Mus musculus Neutrophil cytosol factor 4 (Ncf4)

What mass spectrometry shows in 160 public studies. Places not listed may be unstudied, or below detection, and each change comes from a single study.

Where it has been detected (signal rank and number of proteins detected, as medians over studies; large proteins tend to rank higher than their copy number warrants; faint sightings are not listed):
- lung neutrophils; #160 of 4000 (2 studies, 130 to 190)
- bone marrow neutrophils; #180 of 3700 (4 studies, 150 to 260)
- monocytic MDSCs; #150 of 1900 (1 study)
- Hoxb8-derived neutrophils; #220 of 3900 (1 study)
- blood myeloid cells; #300 of 6000 (1 study)
- J774A.1 cells; #410 of 5900 (1 study)
- spinal cord macrophages; #520 of 8400 (1 study)
- bone marrow myeloid cells; #110 of 300 (1 study)
- synovial fluid; #380 of 2000 (1 study)
- forearm bone; #700 of 6400 (1 study)
- pelvis; #700 of 6100 (1 study)
- bone marrow monocytes; #590 of 4100 (1 study)
- calvaria; #620 of 4600 (1 study)
- femur; #740 of 6200 (1 study)
- Hoxb8-derived macrophages; #690 of 5100 (2 studies, 510 to 860)
- cultured microglia; #800 of 7000 (1 study)
- RAW264.7 cells; #700 of 4900 (5 studies, 610 to 1000)
- peritoneal macrophages; #910 of 6800 (1 study)
- bone marrow; #590 of 2600 (5 studies, 410 to 1300)
- marginal zone B cells; #830 of 4900 (1 study)
- splenic marginal zone B cells; #830 of 4900 (1 study)
- activated B cells; #1100 of 7800 (2 studies, 910 to 1300)
- AML cells; #980 of 5600 (1 study)
- dorsal root ganglion macrophages; #570 of 1900 (1 study)
- bone marrow-derived macrophages; #790 of 3600 (13 studies, middle half 610 to 950)
- cortical GFP-negative cells; #750 of 3200 (1 study)
- preosteoclasts; #1000 of 5600 (1 study)
- bone marrow-derived macrophages (Mus musculus with Mycobacterium avium); #660 of 2100 (1 study)
- spleen B cells; #1100 of 5900 (2 studies, 950 to 1300)
- B cells; #1200 of 6000 (3 studies, 800 to 2200)
- hematopoietic progenitor cells; #1200 of 6600 (1 study)
- kidney abscess (Mus musculus with Staphylococcus aureus); #710 of 2100 (1 study)
- peritoneal exudate cells; #1100 of 4700 (1 study)
- alveolar macrophages; #1000 of 4000 (1 study)
- kidney glomerulus; #1500 of 8800 (1 study)
- IMG microglial cells; #1500 of 7700 (2 studies, 1100 to 1800)
- immortalized bone marrow-derived macrophages; #1100 of 4400 (5 studies, 830 to 1800)
- microglia; #1300 of 6000 (9 studies, middle half 900 to 1600)
- blood basophils; #1100 of 3700 (1 study)
- BV-2 cells; #1400 of 6000 (5 studies, 1100 to 3000)
- blood progenitor cells; #1600 of 8300 (1 study)
- leukemia stem cells; #1400 of 6100 (2 studies, 520 to 2300)
- immortalized macrophages; #1100 of 3400 (2 studies, 870 to 1300)
- bone marrow-derived dendritic cells; #980 of 2900 (2 studies, 610 to 1400)
- peritoneal mast cells; #1300 of 4700 (1 study)
- RAW264.7 cells (Mus musculus with Streptococcus suis); #990 of 2800 (1 study)
- BMA3.1A7 cells; #1400 of 5500 (1 study)
- macrophages; #1400 of 5500 (2 studies, 760 to 2000)
- mast cells; #1600 of 6600 (1 study)
- MutuDC cells; #1700 of 6400 (1 study)
- lineage-negative bone marrow cells; #1400 of 4000 (1 study)
- Hoxb8 progenitor cells; #1600 of 4800 (1 study)
- saliva; #1300 of 2700 (1 study)
- spleen; #1900 of 6300 (12 studies, middle half 1500 to 2500)
- bone marrow-derived dendritic cells (Mus musculus with Murine coronavirus); #1200 of 2600 (1 study)
- Hoxb8-FL cells; #1300 of 2600 (1 study)
- gonadal white adipocytes; #2300 of 7600 (1 study)
- N9 microglia; #2100 of 6300 (1 study)
- abscess interface (Mus musculus with Staphylococcus aureus); #1200 of 2200 (1 study)
- osteoclasts; #1600 of 3400 (1 study)
- cecal submucosal edema; #1400 of 2100 (1 study)
- lung tumor; #2500 of 5500 (1 study)
- lung; #2700 of 6300 (13 studies, middle half 2200 to 3700)
- splenic red pulp macrophages; #2800 of 6400 (1 study)
- muscle; #2200 of 3500 (1 study)
- liver-recruited macrophages; #2600 of 4600 (1 study)
- bone marrow inflammatory monocytes; #3200 of 6700 (1 study)
- gonadal adipose tissue; #3200 of 6400 (1 study)
- subcutaneous white adipose tissue; #3500 of 7100 (2 studies, 3000 to 3900)
- colon epithelial cells; #3700 of 7700 (1 study)
- skeletal muscle; #2600 of 3700 (1 study)
- Ba/F3 cells; #3200 of 5700 (1 study)
- cytotoxic T cells; #3500 of 6800 (3 studies, 3400 to 3600)
- γδT17 cells; #3500 of 6100 (1 study)
- mammary xenograft tumor (Homo sapiens with Mus musculus); #4100 of 8300 (1 study)
- CD4+ T cells; #4100 of 7100 (3 studies, 3200 to 4600)
- colon; #4600 of 8200 (4 studies, 2200 to 5500)
- epididymal white adipose tissue; #4100 of 6200 (3 studies, 2800 to 4800)
- diaphragm; #4200 of 6100 (1 study)
- liver; #4500 of 7000 (7 studies, 1200 to 5500)
- visceral adipose tissue; #5100 of 8700 (1 study)
- adipose tissue; #4500 of 6500 (1 study)
- small intestine; #4600 of 6900 (1 study)
- Th2 cells; #4800 of 7200 (1 study)
- stomach; #5000 of 7700 (1 study)
- thymus; #5300 of 8000 (1 study)
- intestine; #5300 of 7800 (2 studies, 5200 to 5400)
- subcutaneous adipose tissue; #6000 of 8700 (1 study)

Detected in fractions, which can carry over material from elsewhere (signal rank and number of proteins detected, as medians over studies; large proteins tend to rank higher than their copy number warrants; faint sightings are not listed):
- bone marrow, cytoplasm; #250 of 7300 (1 study)
- bone marrow neutrophils, neutrophil extracellular traps; #210 of 4600 (1 study)
- bone marrow neutrophils, neutrophil extracellular traps (Mus musculus with SFTS virus); #260 of 4200 (1 study)
- bone marrow, membranes; #1000 of 8500 (1 study)
- liver, extracellular matrix; #620 of 2800 (1 study)

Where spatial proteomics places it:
- cytosol; RAW264.7 cells

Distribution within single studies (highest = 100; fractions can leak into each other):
- cultured microglia 100, microglia 32, BV-2 cells 32
- bone marrow 100, spleen 26, lung 22, gonadal adipose tissue 18, down to subcutaneous white adipose tissue 16

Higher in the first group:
- leukemia with heterozygous mutant IL7R vs control pro/pre-B cells [sorted CD45-intermediate B220-intermediate IgM-negative pro- and pre-B cell precursors from bone marrow of mice]: 1.6× (n=3)
- LPS (48 h) vs unchallenged, wild type mice [bronchoalveolar lavage fluid of mice]: 7.5×
- LPS (48 h) vs unchallenged, mannose receptor knockout mice [bronchoalveolar lavage fluid of mice]: 7.9×
- CD3/CD28 activation for 48 h vs non-stimulated, empty vector [primary CD4+ T cells from mice transduced with an empty vector]: 1.7× (n=4)
- DSS colitis day 10 vs healthy [decellularized extracellular matrix of colon from mice]: 2.2× (n=5)
- adenine-induced chronic kidney disease vs control diet, both vehicle-treated [tibial cortical bone of adult male C57BL/6JCrl mice with bone marrow removed]: 2× (n=5)
- treated vs untreated [distal colon of mice]: 3× (n=8)
- spared nerve injury vs sham, 14 days after surgery [L3-5 dorsal root ganglia of 12-week-old female mice]: 1.6× (n=5)
- 8 weeks high-fat diet vs 8 weeks regular chow [epididymal visceral white adipose tissue of mice]: 15× (n=5)
- 4 weeks high-fat diet then 4 weeks chow vs 8 weeks regular chow [epididymal visceral white adipose tissue of mice]: 21× (n=5)
- medium from Atg7 knockout adipocytes vs medium from wild type adipocytes, both on high-fat diet [medium conditioned for 24 h by gonadal white adipose tissue adipocytes from high-fat-diet-fed mice]: 1.9× (n=4)
- day 4 neutrophils vs day 0 progenitors, control cells [neutrophils differentiated from mouse Hoxb8 cells for 4 days vs mouse Hoxb8 cell-derived progenitors, before differentiation]: 11× (n=3)
- transfected Kdo2-lipid A (1 ng/mL, 24 h) vs untreated [immortalized bone-marrow-derived macrophages from mice]: 1.5× (n=3)
- Pam3CSK4 priming then transfected Kdo2-lipid A vs untreated [immortalized bone-marrow-derived macrophages from mice]: 1.7× (n=3)
- Pam3CSK4 priming then transfected lipid IVa vs untreated [immortalized bone-marrow-derived macrophages from mice]: 1.5× (n=3)
- CDAHFD vs regular chow [liver of mice]: 2.3× (n=6)
- CCl4 vs olive oil control [liver of male C57BL/6 mice]: 1.7× (n=3)
- hepatocyte Tsc1 knockout with RagA GTP vs wild type [livers of adult female mice after 24 h fasting]: 1.8× (n=4)
- hepatocyte-specific Atg7 knockout vs control [cytoplasmic fraction of livers from 3-month-old C57BL/6 mice]: 2.2×
- high-fat diet vs normal chow diet [liver of mice]: 1.6× (n=8)
- Nedd4-2 conditional knockout vs control, both on vehicle food [lungs of adult mice with doxycycline-inducible Nedd4-2 deletion in lung epithelial cells and littermate controls]: 1.8× (n=8)
- LPS plus insulin vs saline control [lung of adult male C57BL/6 mice]: quantified only in LPS + insulin (n=3)
- Bothrops jararaca venom (3 h) vs saline [lung of mice]: 2× (n=6)
- Neisseria OMVs (50 µg/mL, 24 h) vs PBS [mouse macrophages in culture]: 1.5× (n=3)
- IgE and IL-33 vs untreated [cultured primary mouse mast cells]: 2.7× (n=4)
- IL-4 and IL-33 vs untreated [cultured primary mouse mast cells]: 1.9× (n=4)
- IgE, IL-4 and IL-33 vs untreated [cultured primary mouse mast cells]: 1.8× (n=4)
- monocytic MDSC vs TAM [purified monocytic myeloid-derived suppressor cells differentiated ex vivo from bone marrow of C57BL/6 mice vs ex vivo differentiated bone marrow-derived myeloid cells of C57BL/6 mice cultured in B16F0-MCSF conditioned medium]: 5.7× (n=3)
- CpG vs mock [MutuDC dendritic cell line from mouse]: 1.6× (n=3)
- cerulein-induced acute pancreatitis vs sham [pancreas of mice]: 3.3× (n=6)
- treated vs untreated [proximal colon of mice]: 2.5× (n=8)
- spared nerve injury vs sham surgery, 14 days after [sciatic nerve of 4-week-old male mice]: 1.5× (n=6)
- imiquimod with vehicle gel vs vehicle gel only [back skin of adult mice]: 6.1× (n=6)
- pathogenic Th2 (TSLP + anti-GITR) vs classical Th2 polarisation, in HDAC1 knockout cells [in vitro polarised CD4+ T cells from spleen and lymph nodes of mice]: 1.6× (n=4)
- high-fat diet vs control diet [visceral white adipose tissue of adult male C57BL/6 mice]: 3.6× (n=6)
- high-fat diet in low responders vs control diet [visceral white adipose tissue of adult male C57BL/6 mice]: 2.1× (n=6)

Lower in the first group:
- activated vs naive [primary B cells from mouse lymph nodes]: 1.8× (n=3)
- LPS and IL-4 (24 h) vs naive [CD19+ B cells sorted from lymph nodes of adult C57BL/6 mice]: 1.5× (n=3)
- TLR9 ligand added vs none, in wild-type B cells stimulated with anti-IgM and anti-CD40 [splenic CD23+ B cells from mice, purified and stimulated in vitro]: 1.6× (n=4)
- TLR9 ligand added vs none, in Rock1 knockout B cells stimulated with anti-IgM and anti-CD40 [splenic CD23+ B cells from mice, purified and stimulated in vitro]: 1.5× (n=4)
- anti-CD40 + IL-4 (40 h) vs naive [B cells purified from lymph nodes of adult C57BL/6 mice]: 3.5× (n=3)
- anti-IgM (40 h) vs naive [B cells purified from lymph nodes of adult C57BL/6 mice]: 1.5× (n=3)
- anti-IgM + anti-CD40 (40 h) vs naive [B cells purified from lymph nodes of adult C57BL/6 mice]: 1.9× (n=3)
- anti-IgM + anti-CD40 + IL-4 (40 h) vs naive [B cells purified from lymph nodes of adult C57BL/6 mice]: 3.9× (n=3)
- anti-IgM + IL-4 (40 h) vs naive [B cells purified from lymph nodes of adult C57BL/6 mice]: 4× (n=3)
- Compound 27 Elovl1 inhibitor (7 days) vs vehicle [membrane fraction of bone marrow cells from INR leukemic mice co-cultured with bone marrow endothelial cells]: 2.4× (n=3)
- high-fat diet-induced obesity vs chow-fed control [inguinal white adipose tissue of adult male C57BL/6J mice]: 2.1× (n=5)
- AML1-ETO-driven vs MLL-AF9-driven leukemia [leukemia stem cell-enriched GFP+Kit+ bone marrow cells from mice transplanted with LSK cells transduced with an oncogene]: 2.3× (n=4)
- NPLC0393 vs no NPLC0393, both with CCl4 [liver of male C57BL/6 mice]: 1.3× (n=3)
- p62 T352A knock-in vs p62 wild type, both with hepatocyte Atg7 knockout [cytoplasmic fraction of livers from 3-month-old C57BL/6 mice]: 2.5×
- pirfenidone vs vehicle in Nedd4-2 conditional knockout mice [lungs of adult mice with doxycycline-inducible Nedd4-2 deletion in lung epithelial cells and littermate controls]: 1.8× (n=8)
- zileuton vs vehicle gel, both with imiquimod [back skin of adult mice]: 2.4× (n=6)
- cligosiban vs vehicle gel, both with imiquimod [back skin of adult mice]: 2.7× (n=6)
- anti-IL-17RA antibody vs vehicle gel, both with imiquimod [back skin of adult mice]: 1.8× (n=6)
- cold (5 °C) vs thermoneutral (30 °C), 3 weeks [subcutaneous white adipose tissue of male C57BL/6J mice]: 1.6× (n=5)
- IRE1 knockout vs wild type [murine T cells]: 1.6× (n=3)

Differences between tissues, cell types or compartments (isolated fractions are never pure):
- GFP-positive interneurons vs GFP-negative cells, both sham [Mus musculus]: 4.5× higher (n=6)
- abscess vs cortex, 4 days post infection [Mus musculus]: quantified only in Abscess 4 dpi (n=3)
- lung vs kidney [Mus musculus]: quantified only in lung (n=3)
- sorted mast cells vs total peritoneal exudate cells [Mus musculus]: 2.3× lower (n=6)
- pDC vs cDC1 [Mus musculus]: 1.8× lower (n=4)
- pDC vs cDC2 [Mus musculus]: 2.8× lower (n=4)
- thymus vs spleen [Mus musculus]: quantified only in spleen (n=3)

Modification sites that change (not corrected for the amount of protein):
- S161 phosphorylation (P97369): EPO vs untreated, wild-type JAK2 [mouse Ba/F3 pro-B cells expressing JAK2]: 2× higher (n=4)
- S161 phosphorylation (P97369): ruxolitinib and EPO vs EPO alone, wild-type JAK2 [mouse Ba/F3 pro-B cells expressing JAK2]: quantified only in WT EPO (n=4)